## Upf3b – UPF3 regulator of nonsense transcripts homolog B (yeast), Mus musculus

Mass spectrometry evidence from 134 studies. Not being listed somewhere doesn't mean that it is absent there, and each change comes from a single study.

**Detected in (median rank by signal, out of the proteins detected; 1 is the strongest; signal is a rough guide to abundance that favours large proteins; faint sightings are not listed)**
bone marrow-derived macrophages  rank 2100 of 7100 (2 studies, 1500 to 2600)
induced regulatory T cells  rank 1500 of 3800 (1 study)
ML-1 cells  rank 2300 of 7000 (1 study)
reticulocytes  rank 1300 of 2000 (1 study)
lymph node T cells  rank 2500 of 7000 (1 study)
RAW264.7 cells  rank 1600 of 2800 (1 study)
pancreas  rank 2700 of 7900 (1 study)
spinal cord stem cell cultures  rank 2100 of 4900 (1 study)
pluripotent stem cells  rank 2600 of 7000 (1 study)
striatum  rank 2700 of 6500 (3 studies, 2400 to 4500)
mini-oocytes  rank 2600 of 6000 (1 study)
bone marrow inflammatory monocytes  rank 2700 of 6700 (1 study)
CGR8 cells  rank 2600 of 6000 (1 study)
IMG microglial cells  rank 3000 of 7700 (2 studies, 2700 to 3400)
thymus  rank 3100 of 8000 (1 study)
midbrain  rank 2500 of 5100 (1 study)
CD8+ T cells  rank 2900 of 6600 (6 studies, 2600 to 3800)
Th17 cells  rank 2800 of 6000 (1 study)
blood basophils  rank 2200 of 3700 (1 study)
cancer-associated fibroblasts  rank 2800 of 5500 (1 study)
Th2 cells  rank 3200 of 7200 (2 studies, 2400 to 4000)
peritoneal macrophages  rank 3200 of 6800 (1 study)
N9 microglia  rank 3100 of 6300 (1 study)
cerebral cortex  rank 3400 of 7500 (2 studies, 2900 to 3900)
cortical astrocytes  rank 3200 of 6500 (1 study)
MH22a cells  rank 3200 of 6300 (1 study)
B16 cells  rank 3000 of 5600 (1 study)
hippocampus  rank 3200 of 6500 (7 studies, 2300 to 4700)
Pfa1 cells  rank 2600 of 4100 (1 study)
pancreatic islets  rank 3400 of 7000 (2 studies, 3000 to 3800)
embryonic fibroblasts  rank 3400 of 6800 (7 studies, 1400 to 4000)
naive CD8+ T cells  rank 2700 of 4300 (1 study)
embryonic stem cells  rank 2900 of 4900 (10 studies, middle half 2700 to 3100)
bone marrow  rank 3600 of 7600 (2 studies, 3300 to 3900)
CD4+ T cells  rank 3500 of 7100 (3 studies, 2700 to 5300)
podocytes  rank 3600 of 7400 (1 study)
brain  rank 3400 of 6700 (10 studies, middle half 3100 to 3800)
gastruloids  rank 3000 of 5000 (1 study)
spleen B cells  rank 3300 of 5900 (2 studies, 3100 to 3500)
cytotoxic T cells  rank 3500 of 6700 (4 studies, 2900 to 4500)
thalamus  rank 4000 of 8800 (1 study)
heart  rank 3000 of 4900 (1 study)
hippocampal neurons  rank 3900 of 8000 (1 study)
Ba/F3 cells  rank 3200 of 5300 (2 studies, 3200 to 3300)
preCFU-E bone marrow progenitors  rank 3000 of 4400 (1 study)
preMegE bone marrow progenitors  rank 2900 of 4200 (1 study)
hematopoietic progenitor cells  rank 3600 of 6600 (1 study)
NSC-34 cells  rank 3600 of 6300 (1 study)
BV-2 cells  rank 3800 of 7100 (2 studies)
B cells  rank 3700 of 6800 (2 studies, 3300 to 4100)
prefrontal cortex  rank 3600 of 6300 (2 studies, 3200 to 4000)
small intestine  rank 3300 of 5200 (1 study)
glomeruli  rank 4600 of 9700 (1 study)
neural progenitor cells  rank 3700 of 6300 (1 study)
splenic red pulp macrophages  rank 3700 of 6400 (1 study)
blood progenitor cells  rank 4300 of 8300 (1 study)
activated B cells  rank 4200 of 7800 (2 studies, 3000 to 5300)
LLC cells  rank 3500 of 5500 (1 study)
somites  rank 4300 of 7800 (1 study)
mast cells  rank 4000 of 6600 (1 study)
liver  rank 4000 of 6500 (13 studies, middle half 3400 to 4400)
nucleus accumbens  rank 3700 of 5400 (1 study)
cortical neurons  rank 4800 of 8600 (1 study)
LM3 cells  rank 3900 of 5800 (1 study)
retina  rank 4000 of 5800 (1 study)
anterior presomitic mesoderm  rank 4600 of 7800 (1 study)
posterior presomitic mesoderm  rank 4700 of 7800 (1 study)
brain endothelial cells  rank 4500 of 7200 (1 study)
microglia  rank 4400 of 7000 (1 study)
fibroblasts  rank 4800 of 7900 (1 study)
NIH-3T3 cells  rank 4500 of 6800 (1 study)
liver sinusoidal endothelial cells  rank 4400 of 6500 (1 study)
lung  rank 5000 of 8300 (2 studies, 4800 to 5300)
kidney  rank 4500 of 6800 (3 studies, 3400 to 5300)
spleen  rank 4800 of 7500 (5 studies, 3300 to 5600)
kidney tubules  rank 4500 of 6600 (1 study)
intestinal epithelial cells  rank 4800 of 7300 (1 study)
lung fibroblasts  rank 4900 of 7100 (1 study)
MIN6 cells  rank 5500 of 8300 (1 study)
primary neurons  rank 5800 of 9200 (1 study)
thoracic aorta  rank 5500 of 7900 (1 study)

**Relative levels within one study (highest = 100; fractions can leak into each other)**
BV-2 cells 100, microglia 49, cultured microglia 25

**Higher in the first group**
oocyte-like cells (mini-oocytes) induced in culture from mouse embryonic stem cells vs fully grown oocytes collected from ovaries of mice | 4F mini-oocytes (day 21) vs in vivo fully grown oocytes | 4.2× (n=3)

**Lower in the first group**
mouse embryonic stem cell-derived gastruloids | 120 h vs 0 h | 1.6× (n=3)
mouse embryonic stem cell-derived gastruloids | 96 h vs 0 h | 2× (n=3)
allograft tumors of mouse melanoma cells grown in C57BL/6 mice | Ndufs4 knockout vs non-targeting control | 1.4× (n=4)
in vitro cultured undifferentiated spermatogonia from mouse testis | retinoic acid (36 h) vs untreated | 1.8× (n=3)
spleen of C57BL/6J mice | 4 weeks vs 1 week of age | 1.6× (n=10)

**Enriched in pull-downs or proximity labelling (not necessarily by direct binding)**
anti-FLAG pull-downs from mouse C2C12 myotubes expressing FLAG-C18ORF25 vs anti-FLAG pull-downs from mouse C2C12 myotubes expressing FLAG-GFP | FLAG-C18ORF25 pull-down vs FLAG-GFP alone, basal state | 3.8× (n=4)
anti-FLAG pull-downs from Eif4a2-knockout mouse embryonic stem cells | FLAG-Eif4a2 isoform 1 pull-down vs empty FLAG vector | 12× (n=3)

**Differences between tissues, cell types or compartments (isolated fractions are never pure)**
Mus musculus nuclear extract | lung vs liver, ZT7 | 1.9× lower (n=3)

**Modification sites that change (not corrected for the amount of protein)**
S447 phosphorylation (Q3ULL6): mouse 3T3-L1 adipocytes differentiated in culture | chronic insulin vs untreated, both insulin-stimulated | 3.4× lower (n=4)
S453 phosphorylation (Q3ULL6): 3T3-L1 adipocytes differentiated in culture from fibroblasts | insulin stimulation vs no insulin, both untreated | 2.7× higher (n=4)
S453 phosphorylation (Q3ULL6): mouse Ba/F3 pro-B cells expressing JAK2 | ruxolitinib and EPO vs EPO alone, wild-type JAK2 | 2.9× lower (n=4)
S453 phosphorylation (Q3ULL6): mouse Ba/F3 pro-B cells expressing JAK2 V617F | Ybx1 shRNA knockdown vs non-targeting shRNA | 1.7× lower (n=4)
S453 phosphorylation (Q3ULL6): mouse Ba/F3 cells expressing FLT3-ITD with the insertion in the juxtamembrane domain | quizartinib (24 h) vs untreated | 3.9× lower (n=4)
S453 phosphorylation (Q3ULL6): hippocampus of adult male C57BL/6N mice | pilocarpine-induced status epilepticus vs mock treatment, both 4 h after, diazepam given to both | 1.7× higher (n=4)